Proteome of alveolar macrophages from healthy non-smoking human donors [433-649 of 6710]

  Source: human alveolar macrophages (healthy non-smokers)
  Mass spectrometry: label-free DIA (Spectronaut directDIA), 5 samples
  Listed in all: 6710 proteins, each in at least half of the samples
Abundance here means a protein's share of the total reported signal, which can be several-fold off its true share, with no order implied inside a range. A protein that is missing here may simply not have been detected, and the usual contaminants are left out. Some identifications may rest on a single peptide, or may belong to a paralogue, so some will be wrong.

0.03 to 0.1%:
Gene,Protein
ACAA1,"3-ketoacyl-CoA thiolase, peroxisomal"
ADPGK,ADP-dependent glucokinase
AIFM1,"Apoptosis-inducing factor 1, mitochondrial"
ALDH9A1,4-trimethylaminobutyraldehyde dehydrogenase
AP2A2,AP-2 complex subunit alpha-2
AP2M1,AP-2 complex subunit mu
ARHGDIA,Rho GDP-dissociation inhibitor 1
ARPC3,Actin-related protein 2/3 complex subunit 3
CAPZA2,F-actin-capping protein subunit alpha-2
CEACAM6,Cell adhesion molecule CEACAM6
COPB1,Coatomer subunit beta
COPB2,Coatomer subunit beta'
EPRS1,Bifunctional glutamate/proline--tRNA ligase
FKBP15,FK506-binding protein 15
HNRNPD,Heterogeneous nuclear ribonucleoprotein D0
MTCH2,Mitochondrial carrier homolog 2
NAPA,Alpha-soluble NSF attachment protein
PLD3,5'-3' exonuclease PLD3
PRPF8,Pre-mRNA-processing-splicing factor 8
SERPINB1,Leukocyte elastase inhibitor
SFXN3,Sideroflexin-3
STX7,Syntaxin-7
SVIL,Supervillin
TXNDC12,Thioredoxin domain-containing protein 12

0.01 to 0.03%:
Gene,Name
ACADM,"Medium-chain specific acyl-CoA dehydrogenase, mitochondrial"
ACLY,ATP-citrate synthase
ACO1,Cytoplasmic aconitate hydratase
ACP2,Lysosomal acid phosphatase
AHCY,Adenosylhomocysteinase
ANXA7,Annexin A7
AP1M1,AP-1 complex subunit mu-1
AP2B1,AP-2 complex subunit beta
ARPC5,Actin-related protein 2/3 complex subunit 5
ATP13A1,Endoplasmic reticulum transmembrane helix translocase
ATP1A1,Sodium/potassium-transporting ATPase subunit alpha-1
ATP5F1D,"ATP synthase F(1) complex subunit delta, mitochondrial"
ATP5ME,"ATP synthase F(0) complex subunit e, mitochondrial"
ATP5MF,"ATP synthase F(0) complex subunit f, mitochondrial"
ATP6AP1,V-type proton ATPase subunit S1
ATP6V1C1,V-type proton ATPase subunit C 1
ATP6V1G1,V-type proton ATPase subunit G 1
ATP6V1H,V-type proton ATPase subunit H
B2M,Beta-2-microglobulin
C1QBP,"Complement component 1 Q subcomponent-binding protein, mitochondrial"
C3,Complement C3
CALM1/CALM2/CALM3,Calmodulin-1
CAPNS1,Calpain small subunit 1
CCDC47,PAT complex subunit CCDC47
CCT3,T-complex protein 1 subunit gamma
CCT8,T-complex protein 1 subunit theta
CD163,Scavenger receptor cysteine-rich type 1 protein M130
CPT2,"Carnitine O-palmitoyltransferase 2, mitochondrial"
CPVL,Probable serine carboxypeptidase CPVL
CTSS,Cathepsin S
CYC1,"Cytochrome c1, heme protein, mitochondrial"
CYFIP1,Cytoplasmic FMR1-interacting protein 1
DAPK1,Death-associated protein kinase 1
DARS1,"Aspartate--tRNA ligase, cytoplasmic"
DCTN1,Dynactin subunit 1
DDX39A,ATP-dependent RNA helicase DDX39A
DDX3Y,ATP-dependent RNA helicase DDX3Y
DHX15,ATP-dependent RNA helicase DHX15
DIAPH1,Protein diaphanous homolog 1
DLAT,"Dihydrolipoyllysine-residue acetyltransferase component of pyruvate dehydrogenase complex, mitochondrial"
DNAJC13,DnaJ homolog subfamily C member 13
EEF1D,Elongation factor 1-delta
EFTUD2,116 kDa U5 small nuclear ribonucleoprotein component
EHD4,EH domain-containing protein 4
EIF3A,Eukaryotic translation initiation factor 3 subunit A
EIF5A,Eukaryotic translation initiation factor 5A-1
ERAP2,Endoplasmic reticulum aminopeptidase 2
ERLIN2,Erlin-2
ERO1A,ERO1-like protein alpha
EVL,Ena/VASP-like protein
FAM162A,Protein FAM162A
FCGRT,IgG receptor FcRn large subunit p51
FCHO2,F-BAR domain only protein 2
FGB,Fibrinogen beta chain
FLOT1,Flotillin-1
FLOT2,Flotillin-2
FMNL1,Formin-like protein 1
FTH1,Ferritin heavy chain
GCN1,Stalled ribosome sensor GCN1
GLB1,Beta-galactosidase
GSR,"Glutathione reductase, mitochondrial"
H2AZ1/H2AZ2,Histone H2A.Z
H6PD,GDH/6PGL endoplasmic bifunctional protein
HCLS1,Hematopoietic lineage cell-specific protein
HEXA,Beta-hexosaminidase subunit alpha
HIBADH,"3-hydroxyisobutyrate dehydrogenase, mitochondrial"
HLA-A,"HLA class I histocompatibility antigen, A alpha chain"
HLA-DMB,"HLA class II histocompatibility antigen, DM beta chain"
HLA-DQB1,"HLA class II histocompatibility antigen, DQ beta 1 chain"
HNRNPH1,Heterogeneous nuclear ribonucleoprotein H
HSD17B12,Very-long-chain 3-oxoacyl-CoA reductase
HSDL2,Hydroxysteroid dehydrogenase-like protein 2
HVCN1,Voltage-gated hydrogen channel 1
IDH1,Isocitrate dehydrogenase [NADP] cytoplasmic
IDH3A,"Isocitrate dehydrogenase [NAD] subunit alpha, mitochondrial"
IGHM,Immunoglobulin heavy constant mu
ILF2,Interleukin enhancer-binding factor 2
ITGAX,Integrin alpha-X
ITPR1,"Inositol 1,4,5-trisphosphate-gated calcium channel ITPR1"
ITPR2,"Inositol 1,4,5-trisphosphate-gated calcium channel ITPR2"
KCTD12,BTB/POZ domain-containing protein KCTD12
KPNB1,Importin subunit beta-1
KTN1,Kinectin
LAMTOR1,Ragulator complex protein LAMTOR1
LAMTOR2,Ragulator complex protein LAMTOR2
LAMTOR3,Ragulator complex protein LAMTOR3
LETM1,Mitochondrial proton/calcium exchanger protein
LNPEP,Leucyl-cystinyl aminopeptidase
LONP1,"Lon protease homolog, mitochondrial"
LPCAT2,Lysophosphatidylcholine acyltransferase 2
LRPAP1,Alpha-2-macroglobulin receptor-associated protein
LRRC59,Leucine-rich repeat-containing protein 59
LRRFIP1,Leucine-rich repeat flightless-interacting protein 1
LTF,Lactotransferrin
M6PR,Cation-dependent mannose-6-phosphate receptor
MATR3,Matrin-3
MSR1,Macrophage scavenger receptor types I and II
MTHFD1,"C-1-tetrahydrofolate synthase, cytoplasmic"
MYL12B/MYL12A,Myosin regulatory light chain 12B
MYO9B,Unconventional myosin-IXb
NAGK,N-acetyl-D-glucosamine kinase
NDUFS1,"NADH-ubiquinone oxidoreductase 75 kDa subunit, mitochondrial"
NIPBL,Nipped-B-like protein
NIPSNAP3A,Protein NipSnap homolog 3A
NIT2,Omega-amidase NIT2
NSF,Vesicle-fusing ATPase
NUCB1,Nucleobindin-1
NUMA1,Nuclear mitotic apparatus protein 1
OAS2,2'-5'-oligoadenylate synthase 2
OAS3,2'-5'-oligoadenylate synthase 3
P0DOX7,Immunoglobulin kappa light chain
PCBP1,Poly(rC)-binding protein 1
PCBP2,Poly(rC)-binding protein 2
PDHB,"Pyruvate dehydrogenase E1 component subunit beta, mitochondrial"
PDLIM1,PDZ and LIM domain protein 1
PEBP1,Phosphatidylethanolamine-binding protein 1
PECAM1,Platelet endothelial cell adhesion molecule
PFKL,"ATP-dependent 6-phosphofructokinase, liver type"
PGAM1,Phosphoglycerate mutase 1
PI4K2A,Phosphatidylinositol 4-kinase type 2-alpha
PIK3AP1,Phosphoinositide 3-kinase adapter protein 1
PLBD1,Phospholipase B-like 1
PLOD1,"Procollagen-lysine,2-oxoglutarate 5-dioxygenase 1"
PPP1CA,Serine/threonine-protein phosphatase PP1-alpha catalytic subunit
PRDX4,Peroxiredoxin-4
PSMA1,Proteasome subunit alpha type-1
PSME2,Proteasome activator complex subunit 2
PYCARD,Apoptosis-associated speck-like protein containing a CARD
PYGL,"Glycogen phosphorylase, liver form"
QARS1,Glutamine--tRNA ligase
RAB5C,Ras-related protein Rab-5C
RAB6A,Ras-related protein Rab-6A
RAN,GTP-binding nuclear protein Ran
RBMX,"RNA-binding motif protein, X chromosome"
REEP5,Receptor expression-enhancing protein 5
RHOC,Rho-related GTP-binding protein RhoC
RNPEP,Aminopeptidase B
RPL10A,Large ribosomal subunit protein uL1
RPL13,Large ribosomal subunit protein eL13
RPL13A,Large ribosomal subunit protein uL13
RPL14,Large ribosomal subunit protein eL14
RPL17,Large ribosomal subunit protein uL22
RPL18,Large ribosomal subunit protein eL18
RPL27,Large ribosomal subunit protein eL27
RPL27A,Large ribosomal subunit protein uL15
RPL8,Large ribosomal subunit protein uL2
RPL9,Large ribosomal subunit protein uL6
RPLP2,Large ribosomal subunit protein P2
RPS11,Small ribosomal subunit protein uS17
RPS15A,Small ribosomal subunit protein uS8
RPS19,Small ribosomal subunit protein eS19
SACM1L,Phosphatidylinositol-3-phosphatase SAC1
SAMM50,Sorting and assembly machinery component 50 homolog
SDHB,"Succinate dehydrogenase [ubiquinone] iron-sulfur subunit, mitochondrial"
SEC22B,Vesicle-trafficking protein SEC22b
SEC63,Translocation protein SEC63 homolog
SEPTIN11,Septin-11
SEPTIN2,Septin-2
SERPINA1,Alpha-1-antitrypsin
SF3B1,Splicing factor 3B subunit 1
SF3B3,Splicing factor 3B subunit 3
SPCS2,Signal peptidase complex subunit 2
SRSF1,Serine/arginine-rich splicing factor 1
SRSF9,Serine/arginine-rich splicing factor 9
SSBP1,"Single-stranded DNA-binding protein, mitochondrial"
STAT1,Signal transducer and activator of transcription 1-alpha/beta
STIM1,Stromal interaction molecule 1
STING1,Stimulator of interferon genes protein
STIP1,Stress-induced-phosphoprotein 1
STT3A,Dolichyl-diphosphooligosaccharide--protein glycosyltransferase subunit STT3A
STX12,Syntaxin-12
SUCLG1,"Succinate--CoA ligase [ADP/GDP-forming] subunit alpha, mitochondrial"
SUN2,SUN domain-containing protein 2
SYNGR2,Synaptogyrin-2
TAPBP,Tapasin
THEMIS2,Protein THEMIS2
TMED10,Transmembrane emp24 domain-containing protein 10
TMED2,Transmembrane emp24 domain-containing protein 2
TMPO,"Lamina-associated polypeptide 2, isoforms beta/gamma"
TOR1AIP1,Torsin-1A-interacting protein 1
TPD52L2,Tumor protein D54
TRIM25,E3 ubiquitin/ISG15 ligase TRIM25
TST,Thiosulfate sulfurtransferase
TUBA1C,Tubulin alpha-1C chain
TUBB6,Tubulin beta-6 chain
TXN,Thioredoxin
UGP2,UTP--glucose-1-phosphate uridylyltransferase
UQCRFS1,"Cytochrome b-c1 complex subunit Rieske, mitochondrial"
USO1,General vesicular transport factor p115
VARS1,Valine--tRNA ligase
VPS11,Vacuolar protein sorting-associated protein 11 homolog
VPS26A,Vacuolar protein sorting-associated protein 26A
YWHAH,14-3-3 protein eta